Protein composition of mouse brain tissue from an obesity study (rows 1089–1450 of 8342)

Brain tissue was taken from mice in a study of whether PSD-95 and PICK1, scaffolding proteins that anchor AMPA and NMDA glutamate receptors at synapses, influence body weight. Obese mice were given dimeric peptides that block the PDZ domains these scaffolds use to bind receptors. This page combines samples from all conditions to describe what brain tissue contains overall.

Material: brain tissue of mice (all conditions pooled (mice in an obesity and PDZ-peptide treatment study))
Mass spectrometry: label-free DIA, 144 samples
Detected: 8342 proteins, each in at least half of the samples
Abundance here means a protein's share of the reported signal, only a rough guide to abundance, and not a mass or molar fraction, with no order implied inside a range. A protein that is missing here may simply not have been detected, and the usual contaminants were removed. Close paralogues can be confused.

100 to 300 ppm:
{"symbol": "Acot9", "protein name": "Acyl-coenzyme A thioesterase 9, mitochondrial"}
{"symbol": "Agk", "protein name": "Acylglycerol kinase, mitochondrial"}
{"symbol": "Ank3", "protein name": "Ankyrin 3, epithelial"}
{"symbol": "Ap1g1", "protein name": "AP-1 complex subunit gamma-1"}
{"symbol": "Ap3d1", "protein name": "AP-3 complex subunit delta-1"}
{"symbol": "C2cd2l", "protein name": "Phospholipid transfer protein C2CD2L"}
{"symbol": "Cdipt", "protein name": "CDP-diacylglycerol--inositol 3-phosphatidyltransferase"}
{"symbol": "Cntnap2", "protein name": "Contactin associated protein-like 2"}
{"symbol": "Cpe", "protein name": "Carboxypeptidase E"}
{"symbol": "Cryz", "protein name": "Quinone oxidoreductase"}
{"symbol": "Dynll1", "protein name": "Dynein light chain 1, cytoplasmic"}
{"symbol": "Elavl2", "protein name": "ELAV-like protein"}
{"symbol": "Fah", "protein name": "Fumarylacetoacetase"}
{"symbol": "Fkbp3", "protein name": "Peptidyl-prolyl cis-trans isomerase FKBP3"}
{"symbol": "Gpm6b", "protein name": "Glycoprotein m6b"}
{"symbol": "Gprin1", "protein name": "G protein-regulated inducer of neurite outgrowth 1"}
{"symbol": "Inpp1", "protein name": "Inositol polyphosphate 1-phosphatase"}
{"symbol": "Lrrc59", "protein name": "Leucine-rich repeat-containing protein 59"}
{"symbol": "Mat2a", "protein name": "S-adenosylmethionine synthase isoform type-2"}
{"symbol": "Mtcl3", "protein name": "Microtubule cross-linking factor 3"}
{"symbol": "Ndufa3", "protein name": "NADH dehydrogenase [ubiquinone] 1 alpha subcomplex subunit 3"}
{"symbol": "Nt5dc3", "protein name": "5'-nucleotidase domain-containing protein 3"}
{"symbol": "Pclo", "protein name": "Protein piccolo"}
{"symbol": "Pdap1", "protein name": "28 kDa heat- and acid-stable phosphoprotein"}
{"symbol": "Pfdn2", "protein name": "Prefoldin subunit 2"}
{"symbol": "Pitpna", "protein name": "Phosphatidylinositol transfer protein alpha isoform"}
{"symbol": "Ppfia3", "protein name": "Liprin-alpha-3"}
{"symbol": "Ppm1a", "protein name": "Protein phosphatase 1A"}
{"symbol": "Ppp1r2", "protein name": "Protein phosphatase inhibitor 2"}
{"symbol": "Ppp5c", "protein name": "Serine/threonine-protein phosphatase 5"}
{"symbol": "Psmc2", "protein name": "26S proteasome regulatory subunit 7"}
{"symbol": "Rab3gap2", "protein name": "Rab3 GTPase-activating protein non-catalytic subunit"}
{"symbol": "Rpl38", "protein name": "Large ribosomal subunit protein eL38"}
{"symbol": "Rps10", "protein name": "Small ribosomal subunit protein eS10"}
{"symbol": "Rps12", "protein name": "Small ribosomal subunit protein eS12"}
{"symbol": "Rps6", "protein name": "Small ribosomal subunit protein eS6"}
{"symbol": "Sec14l2", "protein name": "SEC14-like protein 2"}
{"symbol": "Sh3glb1", "protein name": "Endophilin-B1"}
{"symbol": "Slc1a6", "protein name": "Excitatory amino acid transporter 4"}
{"symbol": "Sugt1", "protein name": "Protein SGT1 homolog"}
{"symbol": "Tollip", "protein name": "Toll-interacting protein"}
{"symbol": "Tpd52", "protein name": "Tumor protein D52"}
{"symbol": "Uqcrh", "protein name": "Cytochrome b-c1 complex subunit 6, mitochondrial"}
{"symbol": "Wasl", "protein name": "Actin nucleation-promoting factor WASL"}
{"symbol": "Zc2hc1a", "protein name": "Zinc finger C2HC domain-containing protein 1A"}

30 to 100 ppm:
{"gene": "2900026A02Rik", "name": "RIKEN cDNA 2900026A02 gene"}
{"gene": "Abhd10", "name": "Palmitoyl-protein thioesterase ABHD10, mitochondrial"}
{"gene": "Acadm", "name": "Medium-chain specific acyl-CoA dehydrogenase, mitochondrial"}
{"gene": "Acadsb", "name": "Short/branched chain specific acyl-CoA dehydrogenase, mitochondrial"}
{"gene": "Acadvl", "name": "Very long-chain specific acyl-CoA dehydrogenase, mitochondrial"}
{"gene": "Aco1", "name": "Cytoplasmic aconitate hydratase"}
{"gene": "Acsf2", "name": "Medium-chain acyl-CoA ligase ACSF2, mitochondrial"}
{"gene": "Acta2", "name": "Actin, aortic smooth muscle"}
{"gene": "Acyp1", "name": "Acylphosphatase-1"}
{"gene": "Adam23", "name": "Disintegrin and metalloproteinase domain-containing protein 23"}
{"gene": "Adh5", "name": "Alcohol dehydrogenase class-3"}
{"gene": "Adissp", "name": "Adipose-secreted signaling protein"}
{"gene": "Adk", "name": "Adenosine kinase"}
{"gene": "Agl", "name": "Glycogen debranching enzyme"}
{"gene": "Aifm1", "name": "Apoptosis-inducing factor 1, mitochondrial"}
{"gene": "Akr7a2", "name": "Aflatoxin B1 aldehyde reductase member 2"}
{"gene": "Aldh7a1", "name": "Alpha-aminoadipic semialdehyde dehydrogenase"}
{"gene": "Apmap", "name": "Adipocyte plasma membrane-associated protein"}
{"gene": "Apoa4", "name": "Apolipoprotein A-IV"}
{"gene": "Appl1", "name": "DCC-interacting protein 13-alpha"}
{"gene": "Araf", "name": "Serine/threonine-protein kinase A-Raf"}
{"gene": "Arf5", "name": "ADP-ribosylation factor 5"}
{"gene": "Arl6ip5", "name": "PRA1 family protein 3"}
{"gene": "Arl8a", "name": "ADP-ribosylation factor-like protein 8A"}
{"gene": "Armc1", "name": "Armadillo repeat-containing protein 1"}
{"gene": "Asns", "name": "Asparagine synthetase [glutamine-hydrolyzing]"}
{"gene": "Atl2", "name": "Atlastin-2"}
{"gene": "Atp12a", "name": "Potassium-transporting ATPase alpha chain 2"}
{"gene": "Atp6v1g1", "name": "V-type proton ATPase subunit G 1"}
{"gene": "Atp6v1g2", "name": "V-type proton ATPase subunit G 2"}
{"gene": "Atxn10", "name": "Ataxin-10"}
{"gene": "Atxn2", "name": "Ataxin-2"}
{"gene": "Bag6", "name": "Large proline-rich protein BAG6"}
{"gene": "Banf1", "name": "Barrier-to-autointegration factor"}
{"gene": "Bcap31", "name": "B-cell receptor-associated protein 31"}
{"gene": "Bdh1", "name": "D-beta-hydroxybutyrate dehydrogenase, mitochondrial"}
{"gene": "Bphl", "name": "Serine hydrolase BPHL"}
{"gene": "Bpnt1", "name": "3'(2'),5'-bisphosphate nucleotidase 1"}
{"gene": "Cab39", "name": "Calcium-binding protein 39"}
{"gene": "Capns1", "name": "Calpain small subunit 1"}
{"gene": "Cd99", "name": "CD99 antigen"}
{"gene": "Cdc37", "name": "Hsp90 co-chaperone Cdc37"}
{"gene": "Cdh13", "name": "Cadherin-13"}
{"gene": "Cdh2", "name": "Cadherin-2"}
{"gene": "Cdk5", "name": "Cyclin-dependent kinase 5"}
{"gene": "Cdv3", "name": "Protein CDV3"}
{"gene": "Cenpv", "name": "Centromere protein V"}
{"gene": "Chp1", "name": "Calcineurin B homologous protein 1"}
{"gene": "Ckap5", "name": "Cytoskeleton-associated protein 5"}
{"gene": "Clasp2", "name": "CLIP-associating protein 2"}
{"gene": "Cmpk2", "name": "UMP-CMP kinase 2, mitochondrial"}
{"gene": "Cntn2", "name": "Contactin-2"}
{"gene": "Copa", "name": "Coatomer subunit alpha"}
{"gene": "Copb2", "name": "Coatomer subunit beta'"}
{"gene": "Cops2", "name": "COP9 signalosome complex subunit 2"}
{"gene": "Cops3", "name": "COP9 signalosome complex subunit 3"}
{"gene": "Cops8", "name": "COP9 signalosome complex subunit 8"}
{"gene": "Coro2b", "name": "Coronin-2B"}
{"gene": "Cox6a1", "name": "Cytochrome c oxidase subunit 6A1, mitochondrial"}
{"gene": "Cplx1", "name": "Complexin-1"}
{"gene": "Cplx2", "name": "Complexin-2"}
{"gene": "Cpne1", "name": "Copine-1"}
{"gene": "Crkl", "name": "Crk-like protein"}
{"gene": "Csde1", "name": "Cold shock domain-containing protein E1"}
{"gene": "Csnk2b", "name": "Casein kinase II subunit beta"}
{"gene": "Cst3", "name": "Cystatin-C"}
{"gene": "Ctnnd2", "name": "Catenin delta 2"}
{"gene": "Cul3", "name": "Cullin-3"}
{"gene": "Cystm1", "name": "Cysteine-rich and transmembrane domain-containing protein 1"}
{"gene": "Dbt", "name": "Lipoamide acyltransferase component of branched-chain alpha-keto acid dehydrogenase complex, mitochondrial"}
{"gene": "Ddost", "name": "Dolichyl-diphosphooligosaccharide--protein glycosyltransferase 48 kDa subunit"}
{"gene": "Denr", "name": "Density-regulated protein"}
{"gene": "Dhrs1", "name": "Dehydrogenase/reductase SDR family member 1"}
{"gene": "Diras2", "name": "GTP-binding protein Di-Ras2"}
{"gene": "Dnajb2", "name": "DnaJ homolog subfamily B member 2"}
{"gene": "Dnpep", "name": "Aspartyl aminopeptidase"}
{"gene": "Dpy30", "name": "Protein dpy-30 homolog"}
{"gene": "Drg2", "name": "Developmentally-regulated GTP-binding protein 2"}
{"gene": "Eif1b", "name": "Eukaryotic translation initiation factor 1b"}
{"gene": "Eif2s1", "name": "Eukaryotic translation initiation factor 2 subunit 1"}
{"gene": "Eif2s2", "name": "Eukaryotic translation initiation factor 2 subunit 2"}
{"gene": "Eif4e", "name": "Eukaryotic translation initiation factor 4E"}
{"gene": "Eif5", "name": "Eukaryotic translation initiation factor 5"}
{"gene": "Eif5a2", "name": "Eukaryotic translation initiation factor 5A-2"}
{"gene": "Elavl1", "name": "ELAV-like protein 1"}
{"gene": "Ephx1", "name": "Epoxide hydrolase 1"}
{"gene": "Epn2", "name": "Epsin 2"}
{"gene": "Eprs1", "name": "Bifunctional glutamate/proline--tRNA ligase"}
{"gene": "Erc2", "name": "ERC protein 2"}
{"gene": "Erp44", "name": "Endoplasmic reticulum resident protein 44"}
{"gene": "Fabp7", "name": "Fatty acid-binding protein, brain"}
{"gene": "Fahd1", "name": "Oxaloacetate tautomerase FAHD1, mitochondrial"}
{"gene": "Fam177a1", "name": "Protein FAM177A1"}
{"gene": "Farp1", "name": "FERM, ARHGEF and pleckstrin domain-containing protein 1"}
{"gene": "Farsb", "name": "Phenylalanine--tRNA ligase beta subunit"}
{"gene": "Fbxo2", "name": "F-box only protein 2"}
{"gene": "Fga", "name": "Fibrinogen alpha chain"}
{"gene": "Fgf1", "name": "Fibroblast growth factor 1"}
{"gene": "Fhl1", "name": "Four and a half LIM domains protein 1"}
{"gene": "Fubp1", "name": "Far upstream element-binding protein 1"}
{"gene": "Gabbr2", "name": "Gamma-aminobutyric acid type B receptor subunit 2"}
{"gene": "Gak", "name": "Cyclin-G-associated kinase"}
{"gene": "Gclc", "name": "Glutamate--cysteine ligase catalytic subunit"}
{"gene": "Gclm", "name": "Glutamate--cysteine ligase regulatory subunit"}
{"gene": "Gdap1l1", "name": "Ganglioside-induced differentiation-associated protein 1-like 1"}
{"gene": "Gdpd1", "name": "Lysophospholipase D GDPD1"}
{"gene": "Gm49486", "name": "Galectin"}
{"gene": "Gnaz", "name": "Guanine nucleotide-binding protein G(z) subunit alpha"}
{"gene": "Gnl1", "name": "Guanine nucleotide-binding protein-like 1"}
{"gene": "Gpx1", "name": "Glutathione peroxidase 1"}
{"gene": "Gria2", "name": "Glutamate receptor 2"}
{"gene": "Grk2", "name": "Beta-adrenergic receptor kinase 1"}
{"gene": "Grm2", "name": "Metabotropic glutamate receptor 2"}
{"gene": "Gss", "name": "Glutathione synthetase"}
{"gene": "Gsto1", "name": "Glutathione S-transferase omega-1"}
{"gene": "Hapln4", "name": "Hyaluronan and proteoglycan link protein 4"}
{"gene": "Hbb-b2", "name": "Hemoglobin subunit beta-2"}
{"gene": "Hdhd2", "name": "Haloacid dehalogenase-like hydrolase domain-containing protein 2"}
{"gene": "Hgs", "name": "Hepatocyte growth factor-regulated tyrosine kinase substrate"}
{"gene": "Hnrnpa0", "name": "Heterogeneous nuclear ribonucleoprotein A0"}
{"gene": "Hsd17b10", "name": "3-hydroxyacyl-CoA dehydrogenase type-2"}
{"gene": "Hsd17b12", "name": "Very-long-chain 3-oxoacyl-CoA reductase"}
{"gene": "Hsd17b4", "name": "Peroxisomal multifunctional enzyme type 2"}
{"gene": "Hsdl1", "name": "Inactive hydroxysteroid dehydrogenase-like protein 1"}
{"gene": "Hspa1b/Hspa1a", "name": "Heat shock 70 kDa protein 1B"}
{"gene": "Hycc2", "name": "Hyccin 2"}
{"gene": "Ighm", "name": "Immunoglobulin heavy constant mu"}
{"gene": "Ilf3", "name": "Interleukin enhancer-binding factor 3"}
{"gene": "Inpp4a", "name": "Inositol polyphosphate-4-phosphatase type I A"}
{"gene": "Ipo5", "name": "Importin-5"}
{"gene": "Ipo7", "name": "Importin-7"}
{"gene": "Iqsec1", "name": "IQ motif and Sec7 domain 1"}
{"gene": "Isyna1", "name": "Inositol-3-phosphate synthase 1"}
{"gene": "Itpr1", "name": "Inositol 1,4,5-trisphosphate-gated calcium channel ITPR1"}
{"gene": "Kctd12", "name": "Potassium channel tetramerisation domain containing 12"}
{"gene": "Khdrbs1", "name": "KH domain-containing, RNA-binding, signal transduction-associated protein 1"}
{"gene": "Kif5b", "name": "Kinesin-1 heavy chain"}
{"gene": "Klc2", "name": "Kinesin light chain"}
{"gene": "Kpna4", "name": "Importin subunit alpha-3"}
{"gene": "Lamb2", "name": "Laminin subunit beta-2"}
{"gene": "Lamc1", "name": "Laminin subunit gamma-1"}
{"gene": "Lamp1", "name": "Lysosome-associated membrane glycoprotein 1"}
{"gene": "Lingo1", "name": "Leucine-rich repeat and immunoglobulin-like domain-containing nogo receptor-interacting protein 1"}
{"gene": "Lman2", "name": "Vesicular integral-membrane protein VIP36"}
{"gene": "Lnpk", "name": "Endoplasmic reticulum junction formation protein lunapark"}
{"gene": "Lrrc57", "name": "Leucine-rich repeat-containing protein 57"}
{"gene": "Lsm3", "name": "U6 snRNA-associated Sm-like protein LSm3"}
{"gene": "Lypla1", "name": "Acyl-protein thioesterase 1"}
{"gene": "Lypla2", "name": "Acyl-protein thioesterase 2"}
{"gene": "Madd", "name": "MAP kinase-activating death domain protein"}
{"gene": "Map4k4", "name": "non-specific serine/threonine protein kinase"}
{"gene": "Map7d1", "name": "MAP7 domain-containing protein 1"}
{"gene": "Mat2b", "name": "Methionine adenosyltransferase 2 subunit beta"}
{"gene": "Mccc2", "name": "Methylcrotonoyl-CoA carboxylase beta chain, mitochondrial"}
{"gene": "Med27", "name": "Mediator of RNA polymerase II transcription subunit 27"}
{"gene": "Mgst3", "name": "Glutathione S-transferase 3, mitochondrial"}
{"gene": "Mpp2", "name": "MAGUK p55 subfamily member 2"}
{"gene": "Msn", "name": "Moesin"}
{"gene": "Mtarc2", "name": "Mitochondrial amidoxime reducing component 2"}
{"gene": "Mtch1", "name": "Mitochondrial carrier homolog 1"}
{"gene": "Mtch2", "name": "Mitochondrial carrier homolog 2"}
{"gene": "Mthfd1l", "name": "Monofunctional C1-tetrahydrofolate synthase, mitochondrial"}
{"gene": "Mug1", "name": "Murinoglobulin-1"}
{"gene": "Myh9", "name": "Myosin-9"}
{"gene": "Myo18a", "name": "Unconventional myosin-XVIIIa"}
{"gene": "Nae1", "name": "NEDD8-activating enzyme E1 regulatory subunit"}
{"gene": "Nampt", "name": "Nicotinamide phosphoribosyltransferase"}
{"gene": "Necab2", "name": "N-terminal EF-hand calcium-binding protein 2"}
{"gene": "Nf1", "name": "Neurofibromin"}
{"gene": "Nmt1", "name": "Glycylpeptide N-tetradecanoyltransferase 1"}
{"gene": "Noct", "name": "Nocturnin"}
{"gene": "Nova1", "name": "RNA-binding protein Nova-1"}
{"gene": "Nrxn1", "name": "Neurexin-1"}
{"gene": "Numbl", "name": "Numb-like protein"}
{"gene": "Nutf2", "name": "Nuclear transport factor 2"}
{"gene": "Pafah1b3", "name": "Platelet-activating factor acetylhydrolase IB subunit alpha1"}
{"gene": "Pak2", "name": "Serine/threonine-protein kinase PAK 2"}
{"gene": "Pcbd1", "name": "Pterin-4-alpha-carbinolamine dehydratase"}
{"gene": "Pdcd6", "name": "Programmed cell death protein 6"}
{"gene": "Pdia4", "name": "Protein disulfide-isomerase A4"}
{"gene": "Pdk2", "name": "[Pyruvate dehydrogenase (acetyl-transferring)] kinase isozyme 2, mitochondrial"}
{"gene": "Pdk3", "name": "[Pyruvate dehydrogenase (acetyl-transferring)] kinase isozyme 3, mitochondrial"}
{"gene": "Pfdn6", "name": "Prefoldin subunit 6"}
{"gene": "Phactr1", "name": "Phosphatase and actin regulator 1"}
{"gene": "Pip4k2b", "name": "Phosphatidylinositol 5-phosphate 4-kinase type-2 beta"}
{"gene": "Pitpnm1", "name": "Membrane-associated phosphatidylinositol transfer protein 1"}
{"gene": "Pmm1", "name": "Phosphomannomutase 1"}
{"gene": "Por", "name": "NADPH--cytochrome P450 reductase"}
{"gene": "Ppib", "name": "Peptidyl-prolyl cis-trans isomerase B"}
{"gene": "Ppm1f", "name": "Protein phosphatase 1F"}
{"gene": "Ppp2r5e", "name": "Serine/threonine-protein phosphatase 2A 56 kDa regulatory subunit epsilon isoform"}
{"gene": "Prep", "name": "Prolyl endopeptidase"}
{"gene": "Prkca", "name": "Protein kinase C"}
{"gene": "Prkce", "name": "Protein kinase C epsilon type"}
{"gene": "Prps1", "name": "Ribose-phosphate pyrophosphokinase 1"}
{"gene": "Psd3", "name": "PH and SEC7 domain-containing protein 3"}
{"gene": "Psma2", "name": "Proteasome subunit alpha type-2"}
{"gene": "Psmb3", "name": "Proteasome subunit beta type-3"}
{"gene": "Psmc4", "name": "26S proteasome regulatory subunit 6B"}
{"gene": "Psmc5", "name": "26S proteasome regulatory subunit 8"}
{"gene": "Psmd1", "name": "26S proteasome non-ATPase regulatory subunit 1"}
{"gene": "Psmd13", "name": "26S proteasome non-ATPase regulatory subunit 13"}
{"gene": "Psmd3", "name": "26S proteasome non-ATPase regulatory subunit 3"}
{"gene": "Psmd4", "name": "26S proteasome non-ATPase regulatory subunit 4"}
{"gene": "Psmd5", "name": "26S proteasome non-ATPase regulatory subunit 5"}
{"gene": "Psmd6", "name": "26S proteasome non-ATPase regulatory subunit 6"}
{"gene": "Psmd7", "name": "26S proteasome non-ATPase regulatory subunit 7"}
{"gene": "Psmd9", "name": "26S proteasome non-ATPase regulatory subunit 9"}
{"gene": "Psme1", "name": "Proteasome activator complex subunit 1"}
{"gene": "Ptgr2", "name": "Prostaglandin reductase 2"}
{"gene": "Ptpra", "name": "Receptor-type tyrosine-protein phosphatase alpha"}
{"gene": "Ptprn2", "name": "Receptor-type tyrosine-protein phosphatase N2"}
{"gene": "Purb", "name": "Transcriptional regulator protein Pur-beta"}
{"gene": "Q8C3W1", "name": "Uncharacterized protein C1orf198 homolog"}
{"gene": "Rab27b", "name": "Ras-related protein Rab-27B"}
{"gene": "Rab4b", "name": "Ras-related protein Rab-4B"}
{"gene": "Rab6b", "name": "Ras-related protein Rab-6B"}
{"gene": "Rab8b", "name": "Ras-related protein Rab-8B"}
{"gene": "Rad23a", "name": "UV excision repair protein RAD23 homolog A"}
{"gene": "Rap1gap", "name": "Rap1 GTPase-activating protein 1"}
{"gene": "Rars1", "name": "Arginine--tRNA ligase, cytoplasmic"}
{"gene": "Rbbp7", "name": "Histone-binding protein RBBP7"}
{"gene": "Rbbp9", "name": "Serine hydrolase RBBP9"}
{"gene": "Rcn2", "name": "Reticulocalbin-2"}
{"gene": "Rgs6", "name": "Regulator of G-protein signaling 6"}
{"gene": "Rhog", "name": "Rho-related GTP-binding protein RhoG"}
{"gene": "Rhot1", "name": "Mitochondrial Rho GTPase 1"}
{"gene": "Rnf14", "name": "E3 ubiquitin-protein ligase RNF14"}
{"gene": "Rnpep", "name": "Aminopeptidase B"}
{"gene": "Rock2", "name": "Rho-associated protein kinase"}
{"gene": "Rogdi", "name": "Protein rogdi homolog"}
{"gene": "Rpl13a", "name": "Large ribosomal subunit protein uL13"}
{"gene": "Rpl23", "name": "Large ribosomal subunit protein uL14"}
{"gene": "Rpl28", "name": "Large ribosomal subunit protein eL28"}
{"gene": "Rpl29", "name": "Large ribosomal subunit protein eL29"}
{"gene": "Rpl3", "name": "Large ribosomal subunit protein uL3"}
{"gene": "Rpl8", "name": "Large ribosomal subunit protein uL2"}
{"gene": "Rplp1", "name": "Large ribosomal subunit protein P1"}
{"gene": "Rpn1", "name": "Dolichyl-diphosphooligosaccharide--protein glycosyltransferase subunit 1"}
{"gene": "Rps15a", "name": "Small ribosomal subunit protein uS8"}
{"gene": "Rps23", "name": "Small ribosomal subunit protein uS12"}
{"gene": "Rps4x", "name": "Small ribosomal subunit protein eS4"}
{"gene": "Ruvbl2", "name": "RuvB-like 2"}
{"gene": "S100a1", "name": "Protein S100-A1"}
{"gene": "Sae1", "name": "SUMO-activating enzyme subunit 1"}
{"gene": "Sarnp", "name": "SAP domain-containing ribonucleoprotein"}
{"gene": "Sbf1", "name": "Myotubularin-related protein 5"}
{"gene": "Sec23a", "name": "Protein transport protein Sec23A"}
{"gene": "Sec31a", "name": "Protein transport protein Sec31A"}
{"gene": "Selenbp1", "name": "Methanethiol oxidase"}
{"gene": "Septin2", "name": "Septin-2"}
{"gene": "Serbp1", "name": "SERPINE1 mRNA-binding protein 1"}
{"gene": "Sh3gl3", "name": "SH3-domain GRB2-like 3"}
{"gene": "Sik3", "name": "Serine/threonine-protein kinase SIK3"}
{"gene": "Slc16a1", "name": "Monocarboxylate transporter 1"}
{"gene": "Slc24a2", "name": "Sodium/potassium/calcium exchanger 2"}
{"gene": "Slc25a1", "name": "Tricarboxylate transport protein, mitochondrial"}
{"gene": "Slc25a20", "name": "Mitochondrial carnitine/acylcarnitine carrier protein"}
{"gene": "Slc25a24", "name": "Mitochondrial adenyl nucleotide antiporter SLC25A24"}
{"gene": "Snap47", "name": "Synaptosomal-associated protein 47"}
{"gene": "Sncg", "name": "Gamma-synuclein"}
{"gene": "Snd1", "name": "Staphylococcal nuclease domain-containing protein 1"}
{"gene": "Snrnp70", "name": "U1 small nuclear ribonucleoprotein 70 kDa"}
{"gene": "Snrpa", "name": "U1 small nuclear ribonucleoprotein A"}
{"gene": "Snrpd2", "name": "Small nuclear ribonucleoprotein Sm D2"}
{"gene": "Snrpd3", "name": "Small nuclear ribonucleoprotein Sm D3"}
{"gene": "Snta1", "name": "Alpha-1-syntrophin"}
{"gene": "Snu13", "name": "NHP2-like protein 1"}
{"gene": "Snx2", "name": "Sorting nexin-2"}
{"gene": "Snx27", "name": "Sorting nexin-27"}
{"gene": "Snx6", "name": "Sorting nexin-6"}
{"gene": "Sord", "name": "Sorbitol dehydrogenase"}
{"gene": "Sptb", "name": "Spectrin beta chain"}
{"gene": "Stk24", "name": "Serine/threonine-protein kinase 24"}
{"gene": "Strn", "name": "Striatin"}
{"gene": "Stxbp6", "name": "Syntaxin-binding protein 6"}
{"gene": "Sub1", "name": "Activated RNA polymerase II transcriptional coactivator p15"}
{"gene": "Sv2b", "name": "Synaptic vesicle glycoprotein 2B"}
{"gene": "Sv2c", "name": "Synaptic vesicle glycoprotein 2C"}
{"gene": "Syn3", "name": "Synapsin-3"}
{"gene": "Tceal5", "name": "Transcription elongation factor A protein-like 5"}
{"gene": "Tecr", "name": "Very-long-chain enoyl-CoA reductase"}
{"gene": "Thop1", "name": "Thimet oligopeptidase"}
{"gene": "Timm44", "name": "Mitochondrial import inner membrane translocase subunit TIM44"}
{"gene": "Timm50", "name": "Mitochondrial import inner membrane translocase subunit TIM50"}
{"gene": "Timm8a1", "name": "Mitochondrial import inner membrane translocase subunit Tim8 A"}
{"gene": "Tmem11", "name": "Transmembrane protein 11, mitochondrial"}
{"gene": "Tmx1", "name": "Thioredoxin-related transmembrane protein 1"}
{"gene": "Tmx3", "name": "Protein disulfide-isomerase TMX3"}
{"gene": "Tmx4", "name": "Thioredoxin-related transmembrane protein 4"}
{"gene": "Tom1", "name": "Target of Myb1 membrane trafficking protein"}
{"gene": "Tomm20", "name": "Mitochondrial import receptor subunit TOM20 homolog"}
{"gene": "Tomm40", "name": "Mitochondrial import receptor subunit TOM40 homolog"}
{"gene": "Trerf1", "name": "Transcriptional-regulating factor 1"}
{"gene": "Trim28", "name": "Transcription intermediary factor 1-beta"}
{"gene": "Trim3", "name": "Tripartite motif-containing protein 3"}
{"gene": "Tspan2", "name": "Tetraspanin-2"}
{"gene": "Tsr2", "name": "Pre-rRNA-processing protein TSR2 homolog"}
{"gene": "Tubal3", "name": "Tubulin alpha chain-like 3"}
{"gene": "Twf1", "name": "Twinfilin-1"}
{"gene": "Ube2o", "name": "(E3-independent) E2 ubiquitin-conjugating enzyme UBE2O"}
{"gene": "Ube3a", "name": "Ubiquitin-protein ligase E3A"}
{"gene": "Ubfd1", "name": "Ubiquitin domain-containing protein UBFD1"}
{"gene": "Ubl4a", "name": "Ubiquitin-like protein 4A"}
{"gene": "Ubqln3", "name": "Ubiquilin-3"}
{"gene": "Ubxn6", "name": "UBX domain-containing protein 6"}
{"gene": "Ufc1", "name": "Ubiquitin-fold modifier-conjugating enzyme 1"}
{"gene": "Ufm1", "name": "Ubiquitin-fold modifier 1"}
{"gene": "Uqcr11", "name": "Cytochrome b-c1 complex subunit 10"}
{"gene": "Usp9x", "name": "Ubiquitin carboxyl-terminal hydrolase 9X"}
{"gene": "Vars1", "name": "Valine--tRNA ligase"}
{"gene": "Vbp1", "name": "Prefoldin subunit 3"}
{"gene": "Vps26a", "name": "Vacuolar protein sorting-associated protein 26A"}
{"gene": "Vti1b", "name": "Vesicle transport through interaction with t-SNAREs homolog 1B"}
{"gene": "Wars1", "name": "Tryptophan--tRNA ligase, cytoplasmic"}
{"gene": "Wdr47", "name": "WD repeat-containing protein 47"}
{"gene": "Zfr", "name": "Zinc finger RNA-binding protein"}